== PE 18:1_18:1 ==

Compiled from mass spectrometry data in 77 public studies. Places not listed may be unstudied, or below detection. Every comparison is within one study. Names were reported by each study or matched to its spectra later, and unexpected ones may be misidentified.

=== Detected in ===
blood plasma (Homo sapiens)  6 studies
blood plasma (Mus musculus)  4 studies
liver (Mus musculus)  4 studies
MDA-MB-231 cells (Homo sapiens)  3 studies
MIA PaCa-2 cells (Homo sapiens)  3 studies
A549 cells (Homo sapiens)  2 studies
left ventricle (Homo sapiens)  2 studies
PANC-1 cells (Homo sapiens)  2 studies
Hep3B cells (Homo sapiens)  2 studies
ear skin (Mus musculus)  2 studies
bone marrow-derived macrophages (Mus musculus)  2 studies
basal ganglia (Mus musculus)  2 studies
cerebellum (Mus musculus)  2 studies
cerebral cortex (Mus musculus)  2 studies
hippocampus (Mus musculus)  2 studies
hypothalamus (Mus musculus)  2 studies
medulla (Mus musculus)  2 studies
midbrain (Mus musculus)  2 studies
olfactory bulb (Mus musculus)  2 studies
pons (Mus musculus)  2 studies
thalamus (Mus musculus)  2 studies
lung (Mus musculus)  2 studies
right ventricle (Ovis aries)  2 studies
MDCK cells (Canis lupus familiaris)  1 study
Abram cells (Canis lupus familiaris)  1 study
Angus cells (Canis lupus familiaris)  1 study
Bliley cells (Canis lupus familiaris)  1 study
C2 cells (Canis lupus familiaris)  1 study
CML10C2 cells (Canis lupus familiaris)  1 study
CML6M cells (Canis lupus familiaris)  1 study
CMT12 cells (Canis lupus familiaris)  1 study
CMT27 cells (Canis lupus familiaris)  1 study
CTAC cells (Canis lupus familiaris)  1 study
Cindy-HSA cells (Canis lupus familiaris)  1 study
D17 cells (Canis lupus familiaris)  1 study
DH82 cells (Canis lupus familiaris)  1 study
Den-HSA cells (Canis lupus familiaris)  1 study
Gracie cells (Canis lupus familiaris)  1 study
HMPOS cells (Canis lupus familiaris)  1 study
Jones cells (Canis lupus familiaris)  1 study
Kinsey cells (Canis lupus familiaris)  1 study
McKinley cells (Canis lupus familiaris)  1 study
Moresco cells (Canis lupus familiaris)  1 study
Nike cells (Canis lupus familiaris)  1 study
OS24 cells (Canis lupus familiaris)  1 study
OSA8 cells (Canis lupus familiaris)  1 study
PARKS cells (Canis lupus familiaris)  1 study
SB cells (Canis lupus familiaris)  1 study
STSA-1 cells (Canis lupus familiaris)  1 study
Tyler1 cells (Canis lupus familiaris)  1 study
Tyler2 cells (Canis lupus familiaris)  1 study
Yamane cells (Canis lupus familiaris)  1 study
skeletal muscle (Danio rerio)  1 study
whole body (Haemonchus contortus)  1 study
HEK293 cells (Homo sapiens)  1 study
iPSC-derived cardiomyocytes (Homo sapiens)  1 study
tongue (Homo sapiens)  1 study
liver (Homo sapiens)  1 study
subcutaneous adipose tissue (Homo sapiens)  1 study
visceral adipose tissue (Homo sapiens)  1 study
bone (Homo sapiens)  1 study
stool (Homo sapiens)  1 study
fallopian tube epithelial cells (Homo sapiens)  1 study
ovarian cancer cells (Homo sapiens)  1 study
A375 cells (Homo sapiens)  1 study
A549 cells (Homo sapiens with Rickettsia parkeri)  1 study
feces (Homo sapiens)  1 study
HCT116 spheroids (Homo sapiens)  1 study
HT-29 spheroids (Homo sapiens)  1 study
aortic valve (Homo sapiens)  1 study
U2OS cells (Homo sapiens)  1 study
MCF-7 cells (Homo sapiens)  1 study
T-47D cells (Homo sapiens)  1 study
blood (Homo sapiens)  1 study
RCC4 cells (Homo sapiens)  1 study
dorsolateral prefrontal cortex (Homo sapiens)  1 study
HT-1080 cells (Homo sapiens)  1 study
adipocyte spheroids (Homo sapiens)  1 study
glioblastoma stem cells (Homo sapiens)  1 study
brain (Mesocricetus auratus)  1 study
C2C12 cells (Mus musculus)  1 study
adrenal gland (Mus musculus)  1 study
brain (Mus musculus)  1 study
eye (Mus musculus)  1 study
feces (Mus musculus)  1 study
skeletal muscle (Mus musculus)  1 study
testis (Mus musculus)  1 study
heart (Mus musculus)  1 study
retina (Mus musculus)  1 study
embryonic fibroblasts (Mus musculus)  1 study
lung airways (Mus musculus)  1 study
cultured kidney cells (Mus musculus)  1 study
lung (Mus musculus with Mycobacterium tuberculosis)  1 study
adipose tissue (Mus musculus)  1 study
colon mucosa (Mus musculus)  1 study
inguinal adipose tissue (Mus musculus)  1 study
perigonadal adipose tissue (Mus musculus)  1 study
KPC cells (Mus musculus)  1 study
tumor allograft (Mus musculus)  1 study
heart ventricle (Mus musculus)  1 study
CD8+ T cells (Mus musculus)  1 study
gastrocnemius muscle (Mus musculus)  1 study
spleen (Myotis lucifugus)  1 study
spleen (Myotis lucifugus with Pseudogymnoascus destructans)  1 study
white adipose tissue (Myotis lucifugus)  1 study
gastrocnemius muscle (Rattus norvegicus)  1 study
kidney (Rattus norvegicus)  1 study
lung (Rattus norvegicus)  1 study
brown adipose tissue (Rattus norvegicus)  1 study
white adipose tissue (Rattus norvegicus)  1 study
optic chiasm (Xenopus laevis)  1 study
optic tectum (Xenopus laevis)  1 study

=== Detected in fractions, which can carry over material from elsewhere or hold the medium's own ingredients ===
skeletal muscle, mitochondria (Homo sapiens)  1 study
SK-MEL-28 cells, extracellular vesicles (Homo sapiens)  1 study
endothelial cells, extracellular vesicles (Mus musculus)  1 study
skeletal muscle, mitochondria (Mus musculus)  1 study
kidney cortex, mitochondria (Rattus norvegicus)  1 study

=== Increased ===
Fads2 knockout vs wild type, in adrenal gland of 8-10 week old male C57BL/6J mice: 2.2-fold (n=3)
streptozotocin-induced diabetes (16 weeks) vs non-diabetic vehicle, in blood plasma of adult male FVB/NJ mice: 2.3-fold (n=6)
skeletonised bone after 219-872 days outdoors vs fresh bone before placement, in anterior midshaft tibial cortical bone of human female body donors: 7.9-fold (n=4)
TLR2 ligand (48 h) vs untreated, in bone marrow-derived macrophages from male C57BL/6J mice: 3.9-fold (n=4)
TLR7 ligand (48 h) vs untreated, in bone marrow-derived macrophages from male C57BL/6J mice: 4.3-fold (n=4)
TLR9 ligand (48 h) vs untreated, in bone marrow-derived macrophages from male C57BL/6J mice: 5.3-fold (n=4)
TLR7 ligand (48 h) vs no ligand, both preloaded with acetylated LDL, in bone marrow-derived macrophages from male C57BL/6J mice: 2.4-fold (n=4)
TLR9 ligand (48 h) vs no ligand, both preloaded with acetylated LDL, in bone marrow-derived macrophages from male C57BL/6J mice: 2.5-fold (n=4)
TLR2 ligand (48 h) vs untreated, in bone marrow-derived macrophages differentiated in culture from C57BL/6J mice: 3.1-fold (n=4)
TLR7 ligand (48 h) vs untreated, in bone marrow-derived macrophages differentiated in culture from C57BL/6J mice: 3.3-fold (n=4)
TLR9 ligand (48 h) vs untreated, in bone marrow-derived macrophages differentiated in culture from C57BL/6J mice: 3.3-fold (n=4)
TLR2 ligand (48 h) vs untreated, wild type, in bone marrow-derived macrophages from C57BL/6J mice: 2.2-fold (n=4)
TLR2 ligand (48 h) vs untreated, TRIF knockout, in bone marrow-derived macrophages from C57BL/6J mice: 2.1-fold (n=4)
TLR3 ligand (48 h) vs untreated, TRIF knockout, in bone marrow-derived macrophages from C57BL/6J mice: 1.6-fold (n=4)
TLR4 ligand (48 h) vs untreated, TRIF knockout, in bone marrow-derived macrophages from C57BL/6J mice: 2.1-fold (n=3)
TLR2 ligand (48 h) vs untreated, in bone marrow-derived macrophages from C57BL/6J mice: 2.2-fold (n=4)
TLR4 ligand (48 h) vs untreated, in bone marrow-derived macrophages from C57BL/6J mice: 1.6-fold (n=4)
TLR7 ligand (48 h) vs untreated, in bone marrow-derived macrophages from C57BL/6J mice: 1.9-fold (n=4)
TLR9 ligand (48 h) vs untreated, in bone marrow-derived macrophages from C57BL/6J mice: 2.2-fold (n=4)
interferon-gamma vs untreated, in IFNAR knockout cells, in bone marrow-derived macrophages from C57BL/6J mice, IFNAR knockout: 2.2-fold (n=4)
TLR4 ligand vs untreated, in IFNAR knockout cells, in bone marrow-derived macrophages from C57BL/6J mice, IFNAR knockout: 2.8-fold (n=4)
LPS plus IFNγ vs untreated, in bone marrow-derived macrophages from mice: 6.5-fold (n=4)
phosphoethanolamine (1 day) vs control medium, in activated OT-I CD8+ T cells from mice expanded in culture: 4.4-fold (n=5)
phosphoethanolamine (3 days) vs control medium, in activated OT-I CD8+ T cells from mice expanded in culture: 4.8-fold (n=5)
phosphoethanolamine (5 days) vs control medium, in activated OT-I CD8+ T cells from mice expanded in culture: 5.9-fold (n=5)
16 weeks vs 3 weeks old, in cerebellum of male and female C57BL/6NCrl mice: 1.5-fold (n=16)
dilated cardiomyopathy vs non-transgenic, both on standard chow, in ventricles of 26-week-old female mice: 1.8-fold (n=8)
dilated cardiomyopathy vs non-transgenic, both on standard chow, in ventricles of 26-week-old male mice: 1.9-fold (n=7)
oleic acid (24 h) vs basal medium, in wild-type PNPLA3 cells, in human Hep3B cells expressing wild-type PNPLA3: 3-fold (n=12)
oleic acid (24 h) vs basal medium, in PNPLA3(I148M) cells, in human Hep3B cells expressing PNPLA3(I148M): 3.3-fold (n=12)
chronic 10% CCl4 vs olive oil control, in liver of adult male mice: 2.8-fold (n=6)
acute 1% CCl4 vs olive oil control, in liver of adult male mice: 1.8-fold (n=6)
acute 5% CCl4 vs olive oil control, in liver of adult male mice: 1.6-fold (n=6)
Fads2 knockout vs wild type, in skeletal muscle of 8-10 week old male C57BL/6J mice: 1.9-fold (n=3)
Fads2 knockout vs wild type, in testis of 8-10 week old male C57BL/6J mice: 2.3-fold (n=3)

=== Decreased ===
alkylglycerol diet vs standard chow, in dilated cardiomyopathy, in blood plasma of 26-week-old female mice: 1.7-fold (n=7)
alkylglycerol diet vs standard chow, in non-transgenic mice, in blood plasma of 26-week-old female mice: 1.8-fold (n=11)
alkylglycerol diet vs standard chow, in dilated cardiomyopathy, in blood plasma of 26-week-old male mice: 3.2-fold (n=8)
acetylated LDL preload vs untreated, in bone marrow-derived macrophages from male C57BL/6J mice: 2.1-fold (n=4)
TLR3 ligand (48 h) vs untreated, in bone marrow-derived macrophages from male C57BL/6J mice: 1.6-fold (n=4)
TLR3 ligand (24 h) vs untreated, in bone marrow-derived macrophages differentiated in culture from C57BL/6J mice: 1.6-fold (n=4)
TLR3 ligand (48 h) vs untreated, in bone marrow-derived macrophages differentiated in culture from C57BL/6J mice: 2.3-fold (n=4)
TLR3 ligand (48 h) vs untreated, wild type, in bone marrow-derived macrophages from C57BL/6J mice: 2.4-fold (n=3)
TLR3 ligand (48 h) vs untreated, in bone marrow-derived macrophages from C57BL/6J mice: 1.8-fold (n=4)
TLR3 ligand vs untreated, in bone marrow-derived macrophages from C57BL/6J mice, wild-type: 2.1-fold (n=4)
Spade vs wild type at 10 weeks, in ear skin of mice at 10 weeks of age: 1.5-fold (n=3)
giredestrant (7 days) vs DMSO, in human MCF-7 breast cancer cells: 2.2-fold (n=4)
giredestrant (14 days) vs DMSO, in human MCF-7 breast cancer cells: 2.6-fold (n=4)
giredestrant (1 nM, 7 days) vs DMSO, in human MCF-7 breast cancer cells: 1.8-fold (n=4)
giredestrant plus palbociclib (7 days) vs DMSO, in human MCF-7 breast cancer cells: 2.6-fold (n=4)
Zeb1 stable knockdown vs shCtrl control, in human MDA-MB-231 breast cancer cells: 4.1-fold (n=9)
dimerizer (24 h) vs untreated, in human U2OS osteosarcoma cells expressing Dmr-PERK: 1.6-fold (n=3)

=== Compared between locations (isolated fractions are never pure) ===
cerebellum vs cerebral cortex, both 16 weeks old, in Mus musculus: 1.9-fold higher (n=16)